**Tc00.1047053508661.34, Mitochondrial ATP synthase epsilon chain in Trypanosoma cruzi**

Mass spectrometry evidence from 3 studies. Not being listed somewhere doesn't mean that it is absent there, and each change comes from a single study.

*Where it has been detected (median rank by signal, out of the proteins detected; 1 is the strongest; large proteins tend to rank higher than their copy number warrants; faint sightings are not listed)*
- epimastigotes; no. 950 of 7500 (1 study)
- trypomastigotes; no. 970 of 3400 (1 study)
- amastigotes; no. 1200 of 4700 (1 study)
- cultured cells; no. 900 of 2600 (2 studies, 340 to 1500)
- cultured cells (Trypanosoma cruzi with Rattus norvegicus); no. 1200 of 3100 (1 study)

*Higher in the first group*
- Trypanosoma cruzi Sylvio X10 metacyclic trypomastigotes purified from culture vs Trypanosoma cruzi Sylvio X10 epimastigotes from axenic culture | metacyclic trypomastigotes vs epimastigotes | 1.8-fold (n=4)

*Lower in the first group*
- Trypanosoma cruzi Sylvio X10 cell culture-derived trypomastigotes from infected H9-C2 cardiomyocyte cultures vs Trypanosoma cruzi Sylvio X10 epimastigotes from axenic culture | cell-derived trypomastigotes vs epimastigotes | 1.5-fold (n=4)